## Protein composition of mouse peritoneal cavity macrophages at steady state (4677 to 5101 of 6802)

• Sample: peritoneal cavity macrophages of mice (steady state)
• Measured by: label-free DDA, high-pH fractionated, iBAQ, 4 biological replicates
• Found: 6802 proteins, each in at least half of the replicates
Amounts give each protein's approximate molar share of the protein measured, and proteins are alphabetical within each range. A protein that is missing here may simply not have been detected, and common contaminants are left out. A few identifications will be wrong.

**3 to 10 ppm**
• 2310022A10Rik
• 5730455P16Rik
• Abcb1b
• Abcb6
• Actr8
• Agmo
• Anapc1
• Anapc5
• Ankrd17
• Ap5z1
• Apob
• Arfip2
• Arrdc1
• Atl2
• Atp6v0a2
• Bscl2
• Bsdc1
• C2cd5
• C3ar1
• Carnmt1
• Cblb
• Cdc123
• Cdk19/Cdk8
• Cebpz
• Chst14
• Clasp1
• Clic5
• Coq3
• Csad
• Ctr9
• Cttnbp2nl
• Cwc22
• Dcaf13
• Ddx24
• Ddx56
• Dhx30
• Dhx35
• Dhx36
• Dnaaf10
• Dnm3
• Dut
• Ears2
• Eef1akmt1
• Ell
• Elp4
• Ercc3
• Etfrf1
• Etnk1
• Etv6
• Fam114a1
• Fam20c
• Fam219b
• Fbxl8
• Fmo2
• Fosl2
• Fryl
• Gfm2
• Ggcx
• Glmn
• Gtf3c5
• H2-DMa
• Hdac4
• Herpud1
• Hif1an
• Hip1r
• Hps3
• Hps5
• Hps6
• Htra3
• Igfbp4
• Irag1
• Jade2
• Kdm3b
• Kifbp
• Kifc3
• Lancl2
• Lpcat1
• Lrrc8c
• Maip1
• Man1a2
• Map3k7
• Mdc1
• Med29
• Med8
• Men1
• Mettl13
• Mid1ip1
• Mindy3
• Mta3
• Mtmr3
• Naa40
• Napsa
• Nbas
• Ncoa3
• Nfatc2ip
• Nfxl1
• Ngp
• Nob1
• Noc4l
• Notch2
• Nsa2
• P01638 (Ig kappa chain V-V region L6)
• P2ry10b
• Pak1
• Pank2
• Pank4
• Parl
• Pcnt
• Pdcd2
• Pdp2
• Pik3ap1
• Pitpnm1
• Pkn2
• Plekhm1
• Ppfia1
• Ppfibp2
• Prkce
• Prkd3
• Prpf18
• Psmg2
• Ptcd2
• Pxmp4
• Q3U6N9 (UPF0488 protein C8orf33 homolog)
• Q8K039 (Uncharacterized protein KIAA1143 homolog)
• Rab7b
• Rdh12
• Relt
• Rfc1
• Rfx1
• Ripor1
• Rnaseh1
• Rnf14
• Rps6kc1
• Rrp8
• Rsf1
• Sbno1
• Sft2d2
• Sh3pxd2b
• Slc1a5
• Slc25a17
• Slc25a32
• Slc44a1
• Slfn2
• Smad2
• Srpk1
• Suox
• Tada3
• Taf15
• Tasl
• Tbc1d10b
• Tbc1d14
• Tbrg4
• Tcp11l2
• Timm21
• Tlr3
• Tm2d2
• Tmcc3
• Tmem147
• Tor3a
• Tpmt
• Trem6l
• Trim26
• Trmt1
• Tssc4
• Txndc15
• Tyw1
• Unk
• Upf2
• Upk3b
• Vars2
• Vps13a
• Wasl
• Wdr55
• Wdr7
• Wnt2
• Xaf1
• Xpo6
• Yars2
• Yipf3
• Zfyve21
• Znf22
• Zw10

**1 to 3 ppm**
• 2410004B18Rik
• Aacs
• Abca6
• Acad11
• Acp5
• Afg1l
• Agpat2
• Anapc7
• Arhgef18
• Arid1b
• Arid2
• Ark2n
• Atf7ip
• Atpaf2
• B3galt6
• Baz1a
• Bcl2l11
• Borcs8
• Brat1
• Btnl10
• C1ra/C1rb
• C2cd2l
• Cacul1
• Cadps2
• Capn7
• Ccdc137
• Ccdc186
• Ccdc97
• Ccdc9b
• Cep131
• Chchd5
• Chek2
• Clip2
• Clp1
• Cnot11
• Cnot6l
• Cpe
• Crbn
• Crtap
• Cyb5d2
• Cyb5r4
• Cyp4v2
• Daxx
• Dcaf11
• Dennd1a
• Dennd1b
• Dennd1c
• Dennd5a
• Dido1
• Dis3l
• Dmac2l
• Dph2
• Eaf1
• Ear1
• Eeig2
• Endod1
• Ep300
• Extl2
• Fam3a/Fam3d
• Fcsk
• Fgb
• Fgd4
• Flcn
• Fmc1
• Fntb
• Frmd4a
• Galnt4
• Gnptg
• Gorasp1
• Gprc5b
• H2-DMb2
• Hat1
• Heatr6
• Helb
• Hltf
• Hmox1
• Ing1
• Insr
• Ints12
• IntS13
• Ints6
• Irf7
• Itgb1bp1
• Itpkb
• Kat8
• Kcmf1
• Khdc4
• Kidins220
• Kif13a
• Kif1b
• Kin
• Kyat1
• Kyat3
• Lars2
• Leo1
• Lgalsl
• Lig3
• Lmbrd2
• Lrba
• Lrrc8a
• Lsm7
• Man1b1
• Map2k5
• Map3k2
• Map4k2
• Mast4
• Med10
• Med22
• Mepce
• Mettl26
• Mfsd6
• Mical1
• Mlxipl
• Mmab
• Mrpl16
• Mrps14
• Mrps18b
• Mrps2
• Mrps24
• Mrps35
• Msh2
• Mtcl2
• Mup18/Mup6/Mup17/…
• Mvk
• Naa30
• Nab2
• Nacc1
• Nacc2
• Ncoa7
• Ncor1
• Nedd1
• Nhej1
• Nt5dc2
• Nudt14
• Ocln
• Odf2
• Otulin
• Pacc1
• Pam16
• Parg
• Parp12
• Parp4
• Pbxip1
• Pde3b
• Pdp1
• Pdzd8
• Pex7
• Phf2
• Phf23
• Phgdh
• Phkg1
• Phkg2
• Phospho2
• Pi4kb
• Pno1
• Poglut2
• Pom121
• Pop1
• Ppan
• Ppp1r3d
• Prkag2
• Pum2
• Pvr
• Rab11fip1
• Rabep1
• Rbm34
• Rdh10
• Rex1bd
• Rft1
• Rilp
• Rimoc1
• Ripor2
• Rnf214
• Rpgrip1l
• Rpp38
• Rtn4ip1
• Rxrb
• Sbf1
• Scaf8
• Sde2
• Sec14l1
• Selenop
• Serhl
• Sfswap
• She
• Siae
• Siglec1
• Sik3
• Slc12a4
• Slc12a7
• Slc25a19
• Slc35e1
• Slc7a2
• Slc7a7
• Slx9
• Smg8
• Smpd1
• Spire1
• Srr
• St3gal1
• St6gal1
• Stk11
• Syvn1
• Tab2
• Taf8
• Tbc1d20
• Tbce
• Tbrg1
• Tcf25
• Tec
• Tecpr1
• Telo2
• Tfcp2
• Tgfb1
• Thbd
• Them6
• Thg1l
• Tjp1
• Top3b
• Tp53bp1
• Traf6
• Trip4
• Trmt1l
• Tsen15
• Ttc4
• Tubgcp2
• Ubap2
• Ubtd1/Ubtd2
• Unc45a
• Usp10
• Usp16
• Utp18
• Utp3
• Utp4
• Vmac
• Wdr43
• Wdr75
• Xiap
• Zc3h7a
• Zcchc17
• Zdhhc5
• Znf346
• Znf800